Homo sapiens 12S rRNA N(4)-cytidine methyltransferase METTL15 (METTL15)

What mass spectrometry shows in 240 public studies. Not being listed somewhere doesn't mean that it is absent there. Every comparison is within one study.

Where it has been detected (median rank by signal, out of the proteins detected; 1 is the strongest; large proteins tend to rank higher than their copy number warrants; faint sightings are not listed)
vertebra bone marrow [no. 220 of 5400 (1 study)]
skull bone marrow [no. 310 of 4300 (1 study)]
pelvis [no. 360 of 5400 (1 study)]
pelvis bone marrow [no. 490 of 5500 (1 study)]
vertebra [no. 780 of 5700 (1 study)]
skull [no. 910 of 5100 (1 study)]
cultured breast cell line [no. 1900 of 6900 (1 study)]
HMC3 cells [no. 2600 of 8100 (2 studies, 2100 to 3100)]
RCC4 cells [no. 2700 of 6300 (1 study)]
cortical organoids [no. 2900 of 6100 (1 study)]
CD4+ CAR-T cells [no. 2700 of 5100 (1 study)]
colorectal cancer organoids [no. 3100 of 6400 (1 study)]
D283 Med cells [no. 3800 of 9600 (1 study)]
PSN1 cells [no. 3700 of 8900 (1 study)]
MEG-01 cells [no. 3400 of 7300 (2 studies, 2900 to 3800)]
pluripotent stem cells [no. 3000 of 5600 (1 study)]
KYSE-270 cells [no. 3600 of 8300 (1 study)]
HCT116 cells [no. 3200 of 6500 (18 studies, middle half 2600 to 4100)]
OCI-AML3 cells [no. 2600 of 4300 (1 study)]
KM12 cells [no. 3300 of 6700 (1 study)]
glioblastoma stem cells [no. 2400 of 3400 (1 study)]
MD55A3 cells [no. 3600 of 7700 (1 study)]
RKO cells [no. 3400 of 6700 (2 studies, 2300 to 4500)]
SU.86.86 cells [no. 3700 of 7900 (1 study)]
MDA-MB-468 cells [no. 3500 of 6700 (3 studies, 2600 to 4600)]
PC-3 cells [no. 3600 of 7000 (2 studies, 3200 to 4000)]
urothelial cells [no. 3700 of 7500 (1 study)]
Huh7 cells (Homo sapiens with SARS coronavirus) [no. 3500 of 6500 (1 study)]
MCF10A cells [no. 3700 of 7200 (5 studies, 2600 to 5000)]
iPSC-derived cardiomyocytes [no. 3400 of 6200 (3 studies, 3100 to 3800)]
colon cancer cells [no. 3400 of 6100 (1 study)]
JJN-3 cells [no. 4000 of 8400 (1 study)]
urothelial cells (Homo sapiens with BK polyomavirus) [no. 3800 of 7500 (1 study)]
SW1463 cells [no. 4000 of 8600 (1 study)]
22Rv1 cells [no. 3100 of 5000 (2 studies, 2900 to 3200)]
embryonic stem cells [no. 4200 of 8900 (3 studies, 3000 to 4800)]
HEK293T cells (Homo sapiens with Severe acute respiratory syndrome coronavirus 2) [no. 3200 of 5200 (1 study)]
Kasumi-1 cells [no. 3000 of 4500 (1 study)]
RC-K8 cells [no. 3900 of 7800 (1 study)]
mesenchymal stem cells [no. 3500 of 6300 (1 study)]
TT cells [no. 4000 of 8100 (1 study)]
proximal tubular epithelial cells [no. 3600 of 6400 (1 study)]
CD4+ T cells [no. 4000 of 7700 (2 studies, 3500 to 4400)]
pancreatic cancer cells [no. 3800 of 7000 (2 studies, 3500 to 4000)]
medulloblastoma [no. 4000 of 7700 (2 studies, 2300 to 5700)]
U2OS cells [no. 4000 of 7700 (6 studies, 3200 to 5600)]
cardiac organoids [no. 3700 of 6600 (1 study)]
AML cells [no. 3500 of 6000 (1 study)]
A549 cells [no. 4100 of 7900 (7 studies, 2100 to 5700)]
Huh7 cells (Homo sapiens with MERS coronavirus) [no. 3800 of 6900 (1 study)]
renal proximal tubular epithelial cells [no. 4000 of 7500 (1 study)]
T47D cells [no. 3700 of 6200 (2 studies, 3100 to 4200)]
renal proximal tubular epithelial cells (Homo sapiens with BK polyomavirus) [no. 4000 of 7500 (1 study)]
T-REx-293 cells [no. 4400 of 8900 (1 study)]
ERα-CALUX cells [no. 3200 of 4700 (1 study)]
SUM159PT cells [no. 3500 of 5600 (1 study)]
Ramos cells [no. 3900 of 6700 (2 studies, 3800 to 4100)]
SK-N-BE(2) cells [no. 3900 of 6800 (2 studies, 3600 to 4300)]
Calu-3 cells [no. 4200 of 7400 (2 studies, 4000 to 4300)]
kidney [no. 3900 of 6400 (1 study)]
HT-1080 cells [no. 4400 of 8200 (1 study)]
prostate cancer organoids [no. 4100 of 7100 (1 study)]
CD8+ CAR-T cells [no. 3900 of 6400 (1 study)]
LS180 cells [no. 5100 of 11000 (1 study)]
left ventricle [no. 4000 of 6700 (2 studies, 3300 to 4700)]
HepG2 cells [no. 4500 of 8000 (8 studies, middle half 3900 to 5100)]
OECM-1 cells [no. 4100 of 6700 (1 study)]
A673 cells [no. 4000 of 6300 (1 study)]
GP2d cells [no. 3900 of 6200 (1 study)]
LM3 cells [no. 3600 of 5300 (1 study)]
induced pluripotent stem cells [no. 4400 of 7900 (10 studies, middle half 3300 to 5200)]
MIA PaCa-2 cells [no. 4200 of 7000 (3 studies, 3700 to 4300)]
valve interstitial cells [no. 4400 of 7600 (1 study)]
Calu-3 cells (Homo sapiens with Severe acute respiratory syndrome coronavirus 2) [no. 4400 of 7500 (2 studies, 4000 to 4700)]
colon organoids [no. 4300 of 7500 (1 study)]
HEK293 Flp-In cells [no. 4600 of 8400 (1 study)]
glioma stem cells [no. 4700 of 8500 (2 studies, 4100 to 5300)]
HEK293T cells [no. 4500 of 7800 (11 studies, middle half 3500 to 5000)]
N/TERT-1 keratinocytes [no. 4200 of 6900 (1 study)]
mammary xenograft tumor (Homo sapiens with Mus musculus) [no. 4600 of 8100 (1 study)]
enteroids [no. 4100 of 6300 (1 study)]
SK-BR-3 cells [no. 3800 of 5600 (1 study)]
Jurkat cells [no. 4300 of 7000 (6 studies, 4100 to 6000)]
U-87 MG cells [no. 4600 of 7900 (2 studies, 4400 to 4800)]
cancer cell lines [no. 4400 of 7300 (1 study)]
Caco-2 cells [no. 4100 of 6300 (2 studies, 3400 to 4800)]
transplanted colon organoids [no. 4200 of 6700 (1 study)]
Huh7 cells [no. 4500 of 7500 (6 studies, 2900 to 6200)]
adrenal gland [no. 4300 of 6900 (2 studies, 4100 to 4600)]
T-ALL cells [no. 4500 of 7500 (1 study)]
MV4-11 cells [no. 4500 of 7400 (3 studies, 2300 to 4800)]
Ishikawa cells [no. 4300 of 6800 (1 study)]
HUVEC-CS cells [no. 4000 of 5900 (1 study)]
HT-29 cells [no. 4800 of 8300 (4 studies, 2300 to 5400)]
iPSC-derived cardiac cells [no. 4300 of 6800 (1 study)]
patient-derived tumoroids [no. 4300 of 6600 (1 study)]
Huh7 cells (Homo sapiens with Severe acute respiratory syndrome coronavirus 2) [no. 4600 of 7600 (1 study)]
BLM cells [no. 4700 of 7700 (1 study)]
MCF-7 cells [no. 4600 of 7400 (7 studies, 2900 to 5400)]
HEK293 cells [no. 4600 of 7300 (16 studies, middle half 3800 to 4800)]
SH-SY5Y cells [no. 5200 of 9400 (5 studies, 2400 to 5900)]
BT-474 cells [no. 4700 of 7700 (2 studies, 3500 to 5900)]
MEL202 R625G-DEG cells [no. 4800 of 7900 (1 study)]
kidney tubular epithelial cells [no. 5200 of 9200 (1 study)]
umbilical vein endothelial cells [no. 4400 of 6500 (1 study)]
A375 cells [no. 4900 of 8000 (4 studies, 3900 to 5800)]
PEO1 cells [no. 4300 of 6300 (1 study)]
LNCaP cells [no. 4400 of 6300 (1 study)]
colon goblet cells [no. 4500 of 6800 (1 study)]
SW480 cells [no. 5200 of 8800 (2 studies, 4700 to 5700)]
cervical squamous cell carcinoma cells [no. 4400 of 6300 (1 study)]
H460 cells [no. 4500 of 6500 (1 study)]
iPSC-derived macrophages [no. 5300 of 9100 (1 study)]
Caco-2 cells (Homo sapiens with Severe acute respiratory syndrome coronavirus 2) [no. 4800 of 7400 (1 study)]
293T cells (Homo sapiens with Severe acute respiratory syndrome coronavirus 2) [no. 4900 of 7600 (1 study)]
foreskin fibroblasts [no. 5300 of 8800 (1 study)]
KCNR cells [no. 5300 of 8700 (1 study)]
KM12C cells [no. 4600 of 6800 (1 study)]
LS1034 cells [no. 5000 of 7900 (1 study)]
NCI-H929 cells [no. 5300 of 8500 (1 study)]
DAOY cells [no. 4800 of 7000 (1 study)]
lymphoma cell lines [no. 5500 of 9100 (1 study)]
SK-MEL-147 cells [no. 5100 of 8000 (1 study)]
BT-549 cells [no. 4800 of 7000 (1 study)]
COR-L24 cells [no. 5300 of 8500 (1 study)]
KBM-7 cells [no. 5000 of 7500 (1 study)]
glioblastoma cells [no. 5400 of 8700 (2 studies, 4100 to 6800)]
293T cells [no. 5100 of 7600 (1 study)]
Mast97 cells [no. 5400 of 8700 (1 study)]
LP-1 cells [no. 5300 of 8100 (1 study)]
colorectal tumor [no. 5900 of 10000 (1 study)]
DLD-1 cells [no. 5600 of 8900 (3 studies, 3500 to 5700)]
HaCaT cells [no. 5600 of 9000 (2 studies, 5500 to 5600)]
MDA-MB-231 cells [no. 5700 of 9500 (2 studies, 5500 to 6000)]
OV231 cells [no. 5000 of 7200 (1 study)]
A549 cells (Homo sapiens with Influenza A virus) [no. 5500 of 8600 (1 study)]
MAST109 cells [no. 5600 of 8700 (1 study)]
SK-MEL-28 cells [no. 6200 of 11000 (1 study)]
A2780 cells [no. 5100 of 7300 (1 study)]
A-498 cells [no. 5100 of 7400 (1 study)]
fibroblasts [no. 5200 of 7600 (1 study)]
1321N1 cells [no. 6300 of 11000 (1 study)]
Merkel cell carcinoma xenograft tumor (Homo sapiens with Mus musculus) [no. 6300 of 11000 (1 study)]
prostate cancer cells [no. 6000 of 9600 (1 study)]
K562 cells [no. 5300 of 7700 (3 studies, 3300 to 5600)]
trophectoderm-like cells [no. 5700 of 8600 (1 study)]
NCI-H1975 cells [no. 5400 of 7900 (1 study)]
IMR-90 cells [no. 5800 of 8800 (1 study)]
NALM-6 cells [no. 5600 of 8100 (1 study)]
SEM cells [no. 5700 of 8100 (1 study)]
PANC-1 cells [no. 5800 of 8400 (1 study)]
medulloblastoma tumor [no. 5800 of 8300 (1 study)]
embryoid bodies [no. 6200 of 9500 (1 study)]
ovarian tumor [no. 6200 of 8900 (1 study)]

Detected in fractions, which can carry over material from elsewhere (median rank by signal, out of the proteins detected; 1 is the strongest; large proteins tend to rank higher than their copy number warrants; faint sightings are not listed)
HCT116 cells, mitochondria [no. 180 of 1000 (1 study)]
SH-SY5Y cells, mitochondria [no. 750 of 3000 (1 study)]
K562 cells, mitochondria [no. 830 of 3100 (1 study)]

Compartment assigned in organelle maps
mitochondrion [U2OS cells, NCI-H1975 cells, NCI-H2009 cells, Flp-In 293 cells, HEK293 cells, iNeurons, A549 cells]
mitochondrial matrix [HEK293 cells, HCC827 cells, NCI-H322 cells, U251 cells]

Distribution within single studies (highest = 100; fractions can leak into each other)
pleura cancer cell lines 100, biliary tract cancer cell lines 96, autonomic ganglia cancer cell lines 95, thyroid cancer cells 77, down to haematopoietic and lymphoid cancer cell lines 48
MDA-MB-468 cells 100, MDA-MB-453 cells 72, HCC1937 cells 63, BT-549 cells 62, down to MDA-MB-231 cells 54
KYSE-270 cells 100, SU.86.86 cells 93, TT cells 79, COR-L24 cells 36
HCT116 cells 100, HEK293T cells 49, U2OS cells 41, RPE1 cells 38
PH5CM-LTb1 cells 100, PH5CH cells 57, HepG2 cells 45, PH5CH-LTm cells 44, down to SNU-387 cells 8

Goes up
primary B cells isolated from human peripheral blood and cultured; EBV infection (4 days) vs uninfected: 1.7-fold (n=3)
primary B cells isolated from human peripheral blood and cultured; EBV infection (7 days) vs uninfected: 1.9-fold (n=3)
primary B cells isolated from human peripheral blood and cultured; EBV infection (14 days) vs uninfected: 1.7-fold (n=3)
primary B cells isolated from human peripheral blood and cultured; EBV infection (28 days) vs uninfected: 1.5-fold (n=3)
cultured human cells; STM METTL3 inhibitor vs DMSO: 1.6-fold (n=4)
human HCT116 cells; indisulam (24 h) vs DMSO: 2.1-fold (n=6)
human HEK293 cells; MFN2-FLAG re-expression vs MFN2 knockout: 2.1-fold (n=5)
human Ff-I01 iPSCs differentiated into hepatocyte-like cells in 2D culture; day 7 of differentiation vs day 0 iPSCs: 1.4-fold (n=3)
human Ff-I01 iPSCs differentiated into hepatocyte-like cells in 2D culture; day 13 of differentiation vs day 0 iPSCs: 1.6-fold (n=3)
human Ff-I01 iPSCs differentiated into hepatocyte-like cells in 2D culture; day 17 of differentiation vs day 0 iPSCs: 2.6-fold (n=2)
human Ff-I01 iPSCs differentiated into hepatocyte-like cells in 2D culture; day 21 of differentiation vs day 0 iPSCs: 1.5-fold (n=3)
human MOLM-14 acute myeloid leukemia cells; 100 nM crenolanib vs DMSO control: 1.3-fold (n=3)
human SH-SY5Y neuroblastoma cells; retinoic acid in 10% FBS for 6 days vs undifferentiated: 3.1-fold (n=3)
human SH-SY5Y neuroblastoma cells; retinoic acid then retinoic acid plus TPA in 10% FBS for 6 days vs undifferentiated: 3.3-fold (n=3)
human SH-SY5Y neuroblastoma cells; retinoic acid then retinoic acid plus TPA in 3% FBS for 6 days vs undifferentiated: 2.5-fold (n=3)
human SW620 colorectal adenocarcinoma cells vs human SW480 colorectal adenocarcinoma cells; SW620 vs SW480 cells: 1.3-fold (n=3)
PMA-differentiated human THP-1 macrophages; MVA infection (12 h) vs mock-infected (12 h): 1.3-fold (n=2)
human WERI-RB1 retinoblastoma cells; etoposide-resistant WERI-ETOR vs parental WERI-RB1: quantified only in WERI-ETOR (n=5)

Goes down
human 22Rv1 prostate cancer cells; PeS-9 (4 µM, 48 h) vs DMSO vehicle: 2.8-fold (n=3)
10-week cortical organoids differentiated from human induced pluripotent stem cells vs human induced pluripotent stem cells (UCLiOO017-A-1 line); cortical organoids (IDMA medium) vs undifferentiated iPSCs: 2.2-fold (n=3)
10-week cortical organoids differentiated from human induced pluripotent stem cells vs human induced pluripotent stem cells (UCLiOO017-A-1 line); cortical organoids (BrainPhys medium) vs undifferentiated iPSCs: 5.7-fold (n=3)
cultured human cells; covalent PIN1 inhibitor CL41 vs DMSO: 1.3-fold (n=2)
human DU145 prostate cancer cells; GC7 vs untreated: quantified only in DU145 control (n=3)
human HEK293 cells grown on galactose medium; HA-tagged Orf9b expression vs mock, in wild-type cells: quantified only in WT mock (n=4)
mitochondria isolated from human HEK293 cells; GTPBP8 knockout vs wild type: 2.1-fold (n=3)
human HEK293 cells; MFN2 knockout vs wild type: 2-fold (n=5)
human HEK293 cells; COX6B1 knockout vs wild type: 2.1-fold (n=3)
human HEK cells with inducible His-tagged SPG7; doxycycline-induced SPG7 E409Q vs uninduced (DMSO): 2.3-fold (n=5)
human HEK293T cells; DMAC1 knockout vs wild type: 1.9-fold (n=3)
immature hepatocytes (day 16 of differentiation) derived from human embryonic stem cells; HNF4A DNA-binding domain deletion vs wild type, at day 16: 1.5-fold (n=4)
human HT-29 colorectal adenocarcinoma cells; 25 µM mitragynine (24 h) vs DMSO vehicle: 2.2-fold (n=5)
human HT-29 colorectal adenocarcinoma cells; 50 µM mitragynine (24 h) vs DMSO vehicle: 2-fold (n=5)
proliferative early-passage human IMR90 lung fibroblasts; hydrogen peroxide (2 h, lysed 24 h later) vs untreated: 2-fold (n=3)
H9 human embryonic stem cells differentiating into induced neurons by NGN2 induction; day 4 vs day 0 of neuronal differentiation: 1.4-fold (n=2)
H9 human embryonic stem cells differentiating into induced neurons by NGN2 induction; day 6 vs day 0 of neuronal differentiation: 1.5-fold (n=2)
H9 human embryonic stem cells differentiating into induced neurons by NGN2 induction; day 8 vs day 0 of neuronal differentiation: 1.7-fold (n=2)
H9 human embryonic stem cells differentiating into induced neurons by NGN2 induction; day 10 vs day 0 of neuronal differentiation: 1.8-fold (n=2)
H9 human embryonic stem cells differentiating into induced neurons by NGN2 induction; day 12 vs day 0 of neuronal differentiation: 1.9-fold (n=2)
human iPSC-derived cells carrying doxycycline-inducible NGN2, cultured feeder-free; day 7 of neuronal induction vs undifferentiated iPSCs: 1.6-fold (n=3)
human KOLF2.1J iPSCs differentiated into neurons in culture; day 21 of neuronal differentiation vs undifferentiated iPSCs: 1.7-fold (n=5)
human KOLF2.1J iPSCs differentiated into neurons in culture; day 28 of neuronal differentiation vs undifferentiated iPSCs: 2.2-fold (n=5)
human MCF10A cells; TGF-β1 (10 days) vs untreated: 1.4-fold (n=2)
human MCF-7 breast cancer cells; FGF2 (24 h) vs control: 2-fold (n=3)
human MCF7 breast cancer cells; STARD7 shRNA knockdown vs control shRNA: 1.5-fold (n=3)
human MDA-MB-231 triple-negative breast cancer cells; TR-57 (150 nM, 48 h) vs DMSO vehicle: quantified only in DMSO control (n=11)
human high-grade serous ovarian cancer cells; MEK inhibitor (72 h) vs DMSO: 2.2-fold (n=3)
human pancreatic ductal adenocarcinoma cells; JWJ-01-306 (3 days) vs DMSO: 2.1-fold (n=3)
human pancreatic ductal adenocarcinoma cells; sotorasib plus JWJ-01-306 vs sotorasib alone (3 days): 1.6-fold (n=3)
human pancreatic ductal adenocarcinoma cells; sotorasib (5 days) vs DMSO: 1.6-fold (n=3)
human pancreatic ductal adenocarcinoma cells; JWJ-01-306 (5 days) vs DMSO: 1.5-fold (n=3)
human PaTu-8902 pancreatic cancer cells; 5 uM brequinar (7 days) vs DMSO: 1.4-fold (n=3)
human ReNcell neural stem cells differentiated into neurons; day 3 vs day 0 of neuronal induction, 2D culture: 1.5-fold (n=2)
human ReNcell neural stem cells differentiated into neurons; day 8 vs day 0 of neuronal induction, 2D culture: 2-fold (n=2)
human ReNcell neural stem cells differentiated into neurons; day 18 vs day 0 of neuronal induction, 2D culture: 2-fold (n=2)
human ReNcell neural stem cells differentiated into neurons; day 3 vs day 0 of neuronal induction, 3D culture: 1.5-fold (n=2); this study has 2 more such comparisons
human SEM B-cell acute lymphoblastic leukemia cells carrying an auxin-inducible degron on CTCF; CTCF degradation by IAA (24 h) vs untreated: 1.5-fold (n=3)
human SEM B-cell acute lymphoblastic leukemia cells carrying an auxin-inducible degron on CTCF; CTCF degradation by IAA (48 h) vs untreated: 1.6-fold (n=3)
in vitro differentiated human SGBS adipocytes; 10 µM TBBPA vs DMSO (8 days): 2.9-fold (n=4)
human THP-1 cells; Semliki Forest virus infection vs mock: 2.7-fold (n=4)

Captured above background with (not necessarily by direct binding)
anti-FLAG pull-downs from human HaCaT keratinocytes expressing FLAG-tagged dengue virus envelope protein; wild-type envelope pull-down vs control pull-down: 3.9-fold (n=3)
streptavidin pull-downs of biotinylated proteins from mitochondria of human HEK293 Flp-In T-REx cells expressing BirA* fusions; GTPBP8-BirA* vs mitochondrial targeting sequence-BirA* control: 8-fold (n=3)
streptavidin pull-downs of biotinylated proteins from mitochondria of human HEK293 Flp-In T-REx cells expressing BirA* fusions; GTPBP8 S124A-BirA* vs mitochondrial targeting sequence-BirA* control: 6-fold (n=3)
streptavidin pull-downs of biotin-labelled proteins from human HEK293 cells expressing mitochondrial matrix-targeted APEX2; MTS-APEX2 labelling pull-down vs negative control: quantified only in MTS-APEX2 (n=3)
Strep-Tactin pull-downs from human HEK293T cell lysate; H1.2 pull-down vs empty beads: quantified only in H1.2 (n=3)
Strep-Tactin pull-downs from human HEK293T cell lysate; ubiquitin pull-down vs empty beads: quantified only in ubiquitin (n=3)
anti-FLAG pull-downs from human Huh7 cells expressing FLAG-tagged dengue virus envelope protein; E273T envelope pull-down vs control pull-down: 8.2-fold (n=3)
StcE E447D mucin pull-downs from human K562 leukemia cell lysate vs human K562 leukemia cell lysate; StcE E447D pull-down vs unenriched lysate: 230-fold (n=3)

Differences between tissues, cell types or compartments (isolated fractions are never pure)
Homo sapiens CD4+ T cells; nucleus vs cytosol, resting cells: 5.6-fold higher (n=3)
Homo sapiens CD4+ T cells; membrane/organelle fraction vs cytosol, resting cells: 4.1-fold higher (n=3)
Homo sapiens; HLE cells vs PH5CH hepatocytes: 1.6-fold lower (n=3)